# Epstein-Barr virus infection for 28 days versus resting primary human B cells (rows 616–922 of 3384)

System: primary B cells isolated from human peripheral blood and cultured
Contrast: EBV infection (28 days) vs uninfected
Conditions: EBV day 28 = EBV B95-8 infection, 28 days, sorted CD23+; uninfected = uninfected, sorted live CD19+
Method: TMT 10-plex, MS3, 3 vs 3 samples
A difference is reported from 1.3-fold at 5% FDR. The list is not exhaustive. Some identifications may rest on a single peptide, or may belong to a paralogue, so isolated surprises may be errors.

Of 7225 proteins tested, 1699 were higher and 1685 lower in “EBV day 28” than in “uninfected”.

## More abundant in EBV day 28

| gene | description | matched species | factor | same direction in |
| --- | --- | --- | --- | --- |
| RGS1 | Regulator of G-protein signaling 1 | Homo sapiens | 4.4× | 2/2 |
| ITGAV | Integrin alpha-V | Homo sapiens | 4.4× | 3/3 |
| TRIP6 | Thyroid receptor-interacting protein 6 | Homo sapiens | 4.4× | 3/3 |
| STMN1 | Stathmin | Homo sapiens | 4.4× | 3/3 |
| S100A13 | Protein S100-A13 | Homo sapiens | 4.4× | 3/3 |
| STXBP4 | Syntaxin-binding protein 4 | Homo sapiens | 4.4× | 3/3 |
| PAAT | ATPase PAAT | Homo sapiens | 4.4× | 2/2 |
| CHCHD5 | Coiled-coil-helix-coiled-coil-helix domain-containing protein 5 | Homo sapiens | 4.3× | 2/2 |
| CHTF18 | Chromosome transmission fidelity protein 18 homolog | Homo sapiens | 4.3× | 3/3 |
| RETSAT | All-trans-retinol 13,14-reductase | Homo sapiens | 4.3× | 3/3 |
| SLC25A17 | Peroxisomal membrane protein PMP34 | Homo sapiens | 4.3× | 3/3 |
| CASP6 | Caspase-6 | Homo sapiens | 4.3× | 3/3 |
| MREG | Melanoregulin | Homo sapiens | 4.2× | 2/2 |
| PHF19 | PHD finger protein 19 | Homo sapiens | 4.2× | 3/3 |
| CDC6 | Cell division control protein 6 homolog | Homo sapiens | 4.2× | 3/3 |
| GNA15 | Guanine nucleotide-binding protein subunit alpha-15 | Homo sapiens | 4.2× | 3/3 |
| BST2 | Bone marrow stromal antigen 2 | Homo sapiens | 4.2× | 3/3 |
| INSR | Insulin receptor | Homo sapiens | 4.2× | 3/3 |
| PFKFB4 | 6-phosphofructo-2-kinase/fructose-2,6-bisphosphatase 4 | Homo sapiens | 4.2× | 3/3 |
| ICAM1 | Intercellular adhesion molecule 1 | Homo sapiens | 4.2× | 3/3 |
| ORC1 | Origin recognition complex subunit 1 | Homo sapiens | 4.2× | 3/3 |
| MAP3K20 | Mitogen-activated protein kinase kinase kinase 20 | Homo sapiens | 4.2× | 3/3 |
| HABP2 | Factor VII-activating protease | Homo sapiens | 4.2× | 2/2 |
| RNF181 | E3 ubiquitin-protein ligase RNF181 | Homo sapiens | 4.2× | 3/3 |
| DNAJC1 | DnaJ homolog subfamily C member 1 | Homo sapiens | 4.2× | 3/3 |
| SLC39A14 | Metal cation symporter ZIP14 | Homo sapiens | 4.1× | 2/2 |
| TEC | Tyrosine-protein kinase Tec | Homo sapiens | 4.1× | 3/3 |
| CHAF1B | Chromatin assembly factor 1 subunit B | Homo sapiens | 4.1× | 3/3 |
| ENOSF1 | Mitochondrial enolase superfamily member 1 | Homo sapiens | 4.1× | 3/3 |
| CHAF1A | Chromatin assembly factor 1 subunit A | Homo sapiens | 4.1× | 3/3 |
| SQLE | Squalene monooxygenase | Homo sapiens | 4.1× | 3/3 |
| TBC1D8B | TBC1 domain family member 8B | Homo sapiens | 4.1× | 3/3 |
| MLLT3 | Protein AF-9 | Homo sapiens | 4.1× | 3/3 |
| KNTC1 | Kinetochore-associated protein 1 | Homo sapiens | 4.1× | 3/3 |
| SUV39H2 | Histone-lysine N-methyltransferase SUV39H2 | Homo sapiens | 4.1× | 3/3 |
| ENTPD1 | Ectonucleoside triphosphate diphosphohydrolase 1 | Homo sapiens | 4.1× | 3/3 |
| GPHN | Gephyrin | Homo sapiens | 4× | 3/3 |
| SLC38A1 | Sodium-coupled neutral amino acid symporter 1 | Homo sapiens | 4× | 3/3 |
| LAP3 | Cytosol aminopeptidase | Homo sapiens | 4× | 3/3 |
| BSG | Basigin | Homo sapiens | 4× | 3/3 |
| CENPP | Centromere protein P | Homo sapiens | 4× | 2/2 |
| MASTL | Serine/threonine-protein kinase greatwall | Homo sapiens | 4× | 3/3 |
| TNFAIP2 | Tumor necrosis factor alpha-induced protein 2 | Homo sapiens | 4× | 2/2 |
| CD38 | ADP-ribosyl cyclase/cyclic ADP-ribose hydrolase 1 | Homo sapiens | 4× | 3/3 |
| HMGB3 | High mobility group protein B3 | Homo sapiens | 4× | 3/3 |
| STAT1 | Signal transducer and activator of transcription 1-alpha/beta | Homo sapiens | 4× | 3/3 |
| BAIAP2L1 | BAR/IMD domain-containing adapter protein 2-like 1 | Homo sapiens | 4× | 2/2 |
| ARID3A | AT-rich interactive domain-containing protein 3A | Homo sapiens | 4× | 3/3 |
| FCER2 | Low affinity immunoglobulin epsilon Fc receptor | Homo sapiens | 4× | 3/3 |
| PSPH | Phosphoserine phosphatase | Homo sapiens | 4× | 3/3 |
| RBM47 | RNA-binding protein 47 | Homo sapiens | 4× | 3/3 |
| CRELD2 | Protein disulfide isomerase CRELD2 | Homo sapiens | 4× | 3/3 |
| ZC3HAV1L | Zinc finger CCCH-type antiviral protein 1-like | Homo sapiens | 4× | 3/3 |
| NCAPD3 | Condensin-2 complex subunit D3 | Homo sapiens | 4× | 3/3 |
| ARMC9 | LisH domain-containing protein ARMC9 | Homo sapiens | 3.9× | 2/2 |
| AIF1 | Allograft inflammatory factor 1 | Homo sapiens | 3.9× | 3/3 |
| AVEN | Cell death regulator Aven | Homo sapiens | 3.9× | 3/3 |
| UCHL1 | Ubiquitin carboxyl-terminal hydrolase isozyme L1 | Homo sapiens | 3.9× | 3/3 |
| ADA | Adenosine deaminase | Homo sapiens | 3.9× | 3/3 |
| HELLS | Lymphoid-specific helicase | Homo sapiens | 3.9× | 3/3 |
| SRR | Serine racemase | Homo sapiens | 3.9× | 3/3 |
| BCAS1 | Breast carcinoma-amplified sequence 1 | Homo sapiens | 3.9× | 2/2 |
| MSTO1 | Protein misato homolog 1 | Homo sapiens | 3.9× | 3/3 |
| POLA2 | DNA polymerase alpha subunit B | Homo sapiens | 3.8× | 3/3 |
| RPL22L1 | Ribosomal protein eL22-like | Homo sapiens | 3.8× | 3/3 |
| CDCA8 | Borealin | Homo sapiens | 3.8× | 2/2 |
| CENPE | Centromere-associated protein E | Homo sapiens | 3.8× | 3/3 |
| DUSP5 | Dual specificity protein phosphatase 5 | Homo sapiens | 3.8× | 3/3 |
| CCDC88A | Girdin | Homo sapiens | 3.8× | 3/3 |
| TVP23B | Golgi apparatus membrane protein TVP23 homolog B | Homo sapiens | 3.8× | 3/3 |
| LMNA | Prelamin-A/C | Homo sapiens | 3.8× | 3/3 |
| MCM2 | DNA replication licensing factor MCM2 | Homo sapiens | 3.8× | 3/3 |
| WDR76 | WD repeat-containing protein 76 | Homo sapiens | 3.8× | 3/3 |
| SC5D | Lathosterol oxidase | Homo sapiens | 3.8× | 3/3 |
| F11R | Junctional adhesion molecule A | Homo sapiens | 3.8× | 3/3 |
| FOCAD | Focadhesin | Homo sapiens | 3.7× | 3/3 |
| DHCR24 | Delta(24)-sterol reductase | Homo sapiens | 3.7× | 3/3 |
| DTL | Denticleless protein homolog | Homo sapiens | 3.7× | 3/3 |
| ERN1 | Serine/threonine-protein kinase/endoribonuclease IRE1 | Homo sapiens | 3.7× | 3/3 |
| MINPP1 | Multiple inositol polyphosphate phosphatase 1 | Homo sapiens | 3.7× | 3/3 |
| HES1 | Transcription factor HES-1 | Homo sapiens | 3.7× | 2/2 |
| NUS1 | Dehydrodolichyl diphosphate synthase complex subunit NUS1 | Homo sapiens | 3.7× | 3/3 |
| BARD1 | BRCA1-associated RING domain protein 1 | Homo sapiens | 3.7× | 3/3 |
| HASPIN | Serine/threonine-protein kinase haspin | Homo sapiens | 3.7× | 3/3 |
| SLC7A1 | High affinity cationic amino acid transporter 1 | Homo sapiens | 3.7× | 3/3 |
| CRTAP | Cartilage-associated protein | Homo sapiens | 3.7× | 3/3 |
| DOCK6 | Dedicator of cytokinesis protein 6 | Homo sapiens | 3.7× | 3/3 |
| NSD2 | Histone-lysine N-methyltransferase NSD2 | Homo sapiens | 3.7× | 3/3 |
| SEC24A | Protein transport protein Sec24A | Homo sapiens | 3.7× | 3/3 |
| SLC7A5 | Large neutral amino acids transporter small subunit 1 | Homo sapiens | 3.7× | 3/3 |
| LARP1B | La-related protein 1B | Homo sapiens | 3.7× | 3/3 |
| ARRB1 | Beta-arrestin-1 | Homo sapiens | 3.6× | 3/3 |
| MB21D2 | Nucleotidyltransferase MB21D2 | Homo sapiens | 3.6× | 2/2 |
| EIF2AK2 | Interferon-induced, double-stranded RNA-activated protein kinase | Homo sapiens | 3.6× | 3/3 |
| KIF2C | Kinesin-like protein KIF2C | Homo sapiens | 3.6× | 3/3 |
| UBAP2 | Ubiquitin-associated protein 2 | Homo sapiens | 3.6× | 3/3 |
| ATP2A2 | Sarcoplasmic/endoplasmic reticulum calcium ATPase 2 | Homo sapiens | 3.6× | 3/3 |
| SLC16A3 | Monocarboxylate transporter 4 | Homo sapiens | 3.6× | 3/3 |
| CYTH2 | Cytohesin-2 | Homo sapiens | 3.6× | 3/3 |
| TP53I3 | Quinone oxidoreductase PIG3 | Homo sapiens | 3.6× | 3/3 |
| NCAPH2 | Condensin-2 complex subunit H2 | Homo sapiens | 3.6× | 3/3 |
| MAGED1 | Melanoma-associated antigen D1 | Homo sapiens | 3.6× | 3/3 |
| GPR180 | Integral membrane protein GPR180 | Homo sapiens | 3.6× | 2/2 |
| TNFSF10 | Tumor necrosis factor ligand superfamily member 10 | Homo sapiens | 3.6× | 2/2 |
| MCM6 | DNA replication licensing factor MCM6 | Homo sapiens | 3.6× | 3/3 |
| OCC1 | Overexpressed in colon carcinoma 1 protein | Homo sapiens | 3.6× | 3/3 |
| DGKE | Diacylglycerol kinase epsilon | Homo sapiens | 3.6× | 3/3 |
| KCNN4 | Intermediate conductance calcium-activated potassium channel protein 4 | Homo sapiens | 3.6× | 2/2 |
| NME4 | Nucleoside diphosphate kinase, mitochondrial | Homo sapiens | 3.5× | 3/3 |
| DBN1 | Drebrin | Homo sapiens | 3.5× | 3/3 |
| RFLNB | Refilin-B | Homo sapiens | 3.5× | 2/2 |
| POLA1 | DNA polymerase alpha catalytic subunit | Homo sapiens | 3.5× | 3/3 |
| BID | BH3-interacting domain death agonist | Homo sapiens | 3.5× | 3/3 |
| PSMB6 | Proteasome subunit beta type-6 | Homo sapiens | 3.5× | 3/3 |
| MCOLN2 | Mucolipin-2 | Homo sapiens | 3.5× | 3/3 |
| MTRR | Methionine synthase reductase | Homo sapiens | 3.5× | 3/3 |
| SPDL1 | Protein Spindly | Homo sapiens | 3.5× | 3/3 |
| CTPS1 | CTP synthase 1 | Homo sapiens | 3.5× | 3/3 |
| CDK4 | Cyclin-dependent kinase 4 | Homo sapiens | 3.5× | 3/3 |
| TXN | Thioredoxin | Homo sapiens | 3.5× | 3/3 |
| SPINT1 | Kunitz-type protease inhibitor 1 | Homo sapiens | 3.5× | 3/3 |
| BAG2 | BAG family molecular chaperone regulator 2 | Homo sapiens | 3.5× | 3/3 |
| ITPRID2 | Protein ITPRID2 | Homo sapiens | 3.5× | 3/3 |
| SLC35B2 | Adenosine 3'-phospho 5'-phosphosulfate transporter 1 | Homo sapiens | 3.5× | 3/3 |
| PSMG2 | Proteasome assembly chaperone 2 | Homo sapiens | 3.5× | 3/3 |
| ARV1 | Protein ARV1 | Homo sapiens | 3.5× | 3/3 |
| NAGA | Alpha-N-acetylgalactosaminidase | Homo sapiens | 3.4× | 3/3 |
| TM2D3 | TM2 domain-containing protein 3 | Homo sapiens | 3.4× | 2/2 |
| DNAJC25 | DnaJ homolog subfamily C member 25 | Homo sapiens | 3.4× | 3/3 |
| MID1IP1 | Mid1-interacting protein 1 | Homo sapiens | 3.4× | 2/2 |
| EDEM3 | ER degradation-enhancing alpha-mannosidase-like protein 3 | Homo sapiens | 3.4× | 3/3 |
| MACC1 | Metastasis-associated in colon cancer protein 1 | Homo sapiens | 3.4× | 3/3 |
| CENPL | Centromere protein L | Homo sapiens | 3.4× | 3/3 |
| RTN3 | Reticulon-3 | Homo sapiens | 3.4× | 3/3 |
| RCN1 | Reticulocalbin-1 | Homo sapiens | 3.4× | 3/3 |
| SIAE | Sialate O-acetylesterase | Homo sapiens | 3.4× | 3/3 |
| BLLF1 | Envelope glycoprotein GP350 | Epstein-Barr virus | 3.4× | 3/3 |
| HSP90B1 | Endoplasmin | Homo sapiens | 3.4× | 3/3 |
| FNDC3A | Fibronectin type-III domain-containing protein 3A | Homo sapiens | 3.3× | 3/3 |
| NUDT1 | Oxidized purine nucleoside triphosphate hydrolase | Homo sapiens | 3.3× | 3/3 |
| EDRF1 | Erythroid differentiation-related factor 1 | Homo sapiens | 3.3× | 3/3 |
| RRBP1 | Ribosome-binding protein 1 | Homo sapiens | 3.3× | 3/3 |
| PMAIP1 | Phorbol-12-myristate-13-acetate-induced protein 1 | Homo sapiens | 3.3× | 2/2 |
| HELB | DNA helicase B | Homo sapiens | 3.3× | 3/3 |
| XXYLT1 | Xyloside xylosyltransferase 1 | Homo sapiens | 3.3× | 3/3 |
| TGDS | dTDP-D-glucose 4,6-dehydratase | Homo sapiens | 3.3× | 3/3 |
| ANO10 | Anoctamin-10 | Homo sapiens | 3.3× | 3/3 |
| TIPIN | TIMELESS-interacting protein | Homo sapiens | 3.3× | 3/3 |
| OAS2 | 2'-5'-oligoadenylate synthase 2 | Homo sapiens | 3.3× | 3/3 |
| HDLBP | Vigilin | Homo sapiens | 3.3× | 3/3 |
| FANCD2 | Fanconi anemia group D2 protein | Homo sapiens | 3.3× | 3/3 |
| DHCR7 | 7-dehydrocholesterol reductase | Homo sapiens | 3.3× | 3/3 |
| SCIN | Scinderin | Homo sapiens | 3.3× | 2/2 |

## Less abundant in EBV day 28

| gene name | name | factor | same direction in |
| --- | --- | --- | --- |
| INPP5D | Phosphatidylinositol 3,4,5-trisphosphate 5-phosphatase 1 | 3× | 3/3 |
| FBP1 | Fructose-1,6-bisphosphatase 1 | 3× | 3/3 |
| SNX2 | Sorting nexin-2 | 3× | 3/3 |
| CAT | Catalase | 3× | 3/3 |
| COTL1 | Coactosin-like protein | 3× | 3/3 |
| ITPKB | Inositol-trisphosphate 3-kinase B | 3× | 3/3 |
| DMAC2L | ATP synthase subunit s, mitochondrial | 3× | 3/3 |
| ATM | Serine-protein kinase ATM | 3× | 3/3 |
| VEZF1 | Vascular endothelial zinc finger 1 | 3× | 3/3 |
| MAP2K3 | Dual specificity mitogen-activated protein kinase kinase 3 | 3× | 3/3 |
| RUBCN | Run domain Beclin-1-interacting and cysteine-rich domain-containing protein | 3× | 3/3 |
| ECHDC1 | Ethylmalonyl-CoA decarboxylase | 2.9× | 3/3 |
| SFXN3 | Sideroflexin-3 | 2.9× | 3/3 |
| HACE1 | E3 ubiquitin-protein ligase HACE1 | 2.9× | 3/3 |
| HDAC7 | Histone deacetylase 7 | 2.9× | 3/3 |
| HDDC3 | Guanosine-3',5'-bis(diphosphate) 3'-pyrophosphohydrolase MESH1 | 2.9× | 3/3 |
| RIPOR1 | Rho family-interacting cell polarization regulator 1 | 2.9× | 3/3 |
| DENND3 | DENN domain-containing protein 3 | 2.9× | 3/3 |
| FGD2 | FYVE, RhoGEF and PH domain-containing protein 2 | 2.9× | 3/3 |
| TRAF3IP3 | TRAF3-interacting JNK-activating modulator | 2.9× | 3/3 |
| REXO2 | Oligoribonuclease, mitochondrial | 2.9× | 3/3 |
| CCSAP | Centriole, cilia and spindle-associated protein | 2.9× | 2/2 |
| PYCR3 | Pyrroline-5-carboxylate reductase 3 | 2.9× | 3/3 |
| GANC | Neutral alpha-glucosidase C | 2.9× | 3/3 |
| CCDC91 | Coiled-coil domain-containing protein 91 | 2.9× | 3/3 |
| PITPNM1 | Membrane-associated phosphatidylinositol transfer protein 1 | 2.9× | 3/3 |
| DERPC | Decreased expression in renal and prostate cancer protein | 2.9× | 3/3 |
| ARHGAP45 | Rho GTPase-activating protein 45 | 2.9× | 3/3 |
| CENPC | Centromere protein C | 2.9× | 3/3 |
| ARB2A | Cotranscriptional regulator ARB2A | 2.9× | 2/2 |
| BRMS1 | Breast cancer metastasis-suppressor 1 | 2.9× | 3/3 |
| WRAP73 | WD repeat-containing protein WRAP73 | 2.9× | 2/2 |
| ACYP2 | Acylphosphatase-2 | 2.9× | 3/3 |
| PACS1 | Phosphofurin acidic cluster sorting protein 1 | 2.9× | 3/3 |
| UBE2I | SUMO-conjugating enzyme UBC9 | 2.9× | 3/3 |
| GLOD4 | Glyoxalase domain-containing protein 4 | 2.9× | 3/3 |
| CMAS | N-acylneuraminate cytidylyltransferase | 2.9× | 3/3 |
| HSPA6 | Heat shock 70 kDa protein 6 | 2.9× | 3/3 |
| ADCY7 | Adenylate cyclase type 7 | 2.9× | 3/3 |
| FAM32A | Protein FAM32A | 2.9× | 3/3 |
| FMNL1 | Formin-like protein 1 | 2.9× | 3/3 |
| GSR | Glutathione reductase, mitochondrial | 2.8× | 3/3 |
| CEMIP2 | Cell surface hyaluronidase CEMIP2 | 2.8× | 3/3 |
| AMOT | Angiomotin | 2.8× | 2/2 |
| ELOF1 | Transcription elongation factor 1 homolog | 2.8× | 2/2 |
| NAIF1 | Nuclear apoptosis-inducing factor 1 | 2.8× | 2/2 |
| GLYR1 | Cytokine-like nuclear factor N-PAC | 2.8× | 3/3 |
| GLUD1 | Glutamate dehydrogenase 1, mitochondrial | 2.8× | 3/3 |
| CBX1 | Chromobox protein homolog 1 | 2.8× | 2/2 |
| SERPINB8 | Serpin B8 | 2.8× | 3/3 |
| MXRA7 | Matrix-remodeling-associated protein 7 | 2.8× | 2/2 |
| ARHGAP27 | Rho GTPase-activating protein 27 | 2.8× | 2/2 |
| TNFAIP8 | Tumor necrosis factor alpha-induced protein 8 | 2.8× | 3/3 |
| H1-0 | Histone H1.0 | 2.8× | 3/3 |
| GDI1 | Rab GDP dissociation inhibitor alpha | 2.8× | 3/3 |
| SMAP2 | Stromal membrane-associated protein 2 | 2.8× | 3/3 |
| FLI1 | Friend leukemia integration 1 transcription factor | 2.8× | 3/3 |
| MDM4 | Protein Mdm4 | 2.8× | 3/3 |
| EML3 | Echinoderm microtubule-associated protein-like 3 | 2.8× | 3/3 |
| DSN1 | Kinetochore-associated protein DSN1 homolog | 2.8× | 3/3 |
| ZBTB14 | Zinc finger and BTB domain-containing protein 14 | 2.8× | 3/3 |
| HSDL1 | Inactive hydroxysteroid dehydrogenase-like protein 1 | 2.8× | 3/3 |
| SNAPIN | SNARE-associated protein Snapin | 2.8× | 2/2 |
| GRAP | GRB2-related adapter protein | 2.8× | 3/3 |
| SP140 | Nuclear body protein SP140 | 2.8× | 3/3 |
| PRKCE | Protein kinase C epsilon type | 2.8× | 3/3 |
| PARP1 | Poly [ADP-ribose] polymerase 1 | 2.8× | 3/3 |
| RPS6KA3 | Ribosomal protein S6 kinase alpha-3 | 2.8× | 3/3 |
| BLOC1S4 | Biogenesis of lysosome-related organelles complex 1 subunit 4 | 2.8× | 3/3 |
| ITPR1 | Inositol 1,4,5-trisphosphate-gated calcium channel ITPR1 | 2.8× | 3/3 |
| CASP8 | Caspase-8 | 2.8× | 3/3 |
| LLGL1 | Lethal(2) giant larvae protein homolog 1 | 2.7× | 3/3 |
| UPF3A | Regulator of nonsense transcripts 3A | 2.7× | 3/3 |
| ZHX2 | Zinc fingers and homeoboxes protein 2 | 2.7× | 3/3 |
| LYST | Lysosomal-trafficking regulator | 2.7× | 3/3 |
| TCEAL5 | Transcription elongation factor A protein-like 5 | 2.7× | 3/3 |
| PWWP2B | PWWP domain-containing protein 2B | 2.7× | 3/3 |
| CYFIP2 | Cytoplasmic FMR1-interacting protein 2 | 2.7× | 3/3 |
| NHEJ1 | Non-homologous end-joining factor 1 | 2.7× | 2/2 |
| PHC3 | Polyhomeotic-like protein 3 | 2.7× | 3/3 |
| KLHL36 | Kelch-like protein 36 | 2.7× | 3/3 |
| ZNF446 | Zinc finger protein 446 | 2.7× | 3/3 |
| KAT5 | Histone acetyltransferase KAT5 | 2.7× | 2/2 |
| SIK3 | Serine/threonine-protein kinase SIK3 | 2.7× | 3/3 |
| KRCC1 | Lysine-rich coiled-coil protein 1 | 2.7× | 2/2 |
| ALAD | Delta-aminolevulinic acid dehydratase | 2.7× | 3/3 |
| PNPLA8 | Calcium-independent phospholipase A2-gamma | 2.7× | 3/3 |
| HSPBAP1 | HSPB1-associated protein 1 | 2.7× | 2/2 |
| ZNF740 | Zinc finger protein 740 | 2.7× | 3/3 |
| SP3 | Transcription factor Sp3 | 2.7× | 3/3 |
| VMAC | Vimentin-type intermediate filament-associated coiled-coil protein | 2.7× | 2/2 |
| STK17B | Serine/threonine-protein kinase 17B | 2.7× | 3/3 |
| SWAP70 | Switch-associated protein 70 | 2.7× | 3/3 |
| FLOT2 | Flotillin-2 | 2.7× | 3/3 |
| GATD3 | Glutamine amidotransferase-like class 1 domain-containing protein 3, mitochondrial | 2.7× | 3/3 |
| ARID4A | AT-rich interactive domain-containing protein 4A | 2.7× | 3/3 |
| HIVEP2 | Transcription factor HIVEP2 | 2.7× | 3/3 |
| GRAMD4 | GRAM domain-containing protein 4 | 2.7× | 3/3 |
| SNX5 | Sorting nexin-5 | 2.7× | 3/3 |
| CORO1A | Coronin-1A | 2.7× | 3/3 |
| LCOR | Ligand-dependent corepressor | 2.7× | 3/3 |
| C2orf42 | Uncharacterized protein C2orf42 | 2.7× | 2/2 |
| GRK6 | G protein-coupled receptor kinase 6 | 2.7× | 3/3 |
| BLOC1S6 | Biogenesis of lysosome-related organelles complex 1 subunit 6 | 2.7× | 3/3 |
| CYBC1 | Cytochrome b-245 chaperone 1 | 2.7× | 3/3 |
| FAM98C | Protein FAM98C | 2.6× | 3/3 |
| TSNAX | Translin-associated protein X | 2.6× | 3/3 |
| ATP2A3 | Sarcoplasmic/endoplasmic reticulum calcium ATPase 3 | 2.6× | 3/3 |
| BLOC1S3 | Biogenesis of lysosome-related organelles complex 1 subunit 3 | 2.6× | 3/3 |
| RBKS | Ribokinase | 2.6× | 3/3 |
| AUH | Methylglutaconyl-CoA hydratase, mitochondrial | 2.6× | 3/3 |
| PHF20 | PHD finger protein 20 | 2.6× | 3/3 |
| PFKFB2 | 6-phosphofructo-2-kinase/fructose-2,6-bisphosphatase 2 | 2.6× | 3/3 |
| ZNF146 | Zinc finger protein OZF | 2.6× | 3/3 |
| ANKRD12 | Ankyrin repeat domain-containing protein 12 | 2.6× | 3/3 |
| H4C1 | Histone H4 | 2.6× | 3/3 |
| DYNLL2 | Dynein light chain 2, cytoplasmic | 2.6× | 2/2 |
| RP9 | Retinitis pigmentosa 9 protein | 2.6× | 3/3 |
| MAP3K8 | Mitogen-activated protein kinase kinase kinase 8 | 2.6× | 3/3 |
| CENPB | Major centromere autoantigen B | 2.6× | 3/3 |
| UIMC1 | BRCA1-A complex subunit RAP80 | 2.6× | 3/3 |
| KAT6A | Histone acetyltransferase KAT6A | 2.6× | 3/3 |
| PHC1 | Polyhomeotic-like protein 1 | 2.6× | 3/3 |
| RASSF2 | Ras association domain-containing protein 2 | 2.6× | 3/3 |
| SCAF4 | SR-related and CTD-associated factor 4 | 2.6× | 3/3 |
| UBLCP1 | Ubiquitin-like domain-containing CTD phosphatase 1 | 2.6× | 3/3 |
| DYNLT3 | Dynein light chain Tctex-type 3 | 2.6× | 3/3 |
| GRK5 | G protein-coupled receptor kinase 5 | 2.6× | 3/3 |
| GMEB1 | Glucocorticoid modulatory element-binding protein 1 | 2.6× | 3/3 |
| STRN | Striatin | 2.6× | 3/3 |
| PLEKHO1 | Pleckstrin homology domain-containing family O member 1 | 2.6× | 3/3 |
| NSMCE4A | Non-structural maintenance of chromosomes element 4 homolog A | 2.6× | 3/3 |
| ARL8A | ADP-ribosylation factor-like protein 8A | 2.6× | 3/3 |
| VPS13C | Intermembrane lipid transfer protein VPS13C | 2.6× | 3/3 |
| POC5 | Centrosomal protein POC5 | 2.6× | 3/3 |
| RASA2 | Ras GTPase-activating protein 2 | 2.6× | 3/3 |
| PGGHG | Protein-glucosylgalactosylhydroxylysine glucosidase | 2.6× | 2/2 |
| ZNF414 | Zinc finger protein 414 | 2.6× | 3/3 |
| GRB2 | Growth factor receptor-bound protein 2 | 2.6× | 3/3 |
| TES | Testin | 2.6× | 3/3 |
| GPX4 | Phospholipid hydroperoxide glutathione peroxidase GPX4 | 2.6× | 3/3 |
| SATB1 | DNA-binding protein SATB1 | 2.6× | 3/3 |
| H1-5 | Histone H1.5 | 2.5× | 3/3 |
| NSFL1C | NSFL1 cofactor p47 | 2.5× | 3/3 |
| ZNF24 | Zinc finger protein 24 | 2.5× | 3/3 |
| CSK | Tyrosine-protein kinase CSK | 2.5× | 3/3 |
| H3C1 | Histone H3.1 | 2.5× | 3/3 |
| ABI2 | Abl interactor 2 | 2.5× | 3/3 |
| SAP130 | Histone deacetylase complex subunit SAP130 | 2.5× | 3/3 |
| BEND5 | BEN domain-containing protein 5 | 2.5× | 3/3 |
| CAPN2 | Calpain-2 catalytic subunit | 2.5× | 3/3 |
| TBL1X | F-box-like/WD repeat-containing protein TBL1X | 2.5× | 3/3 |
| PAFAH1B2 | Platelet-activating factor acetylhydrolase IB subunit alpha2 | 2.5× | 2/2 |
| TOR1AIP1 | Torsin-1A-interacting protein 1 | 2.5× | 3/3 |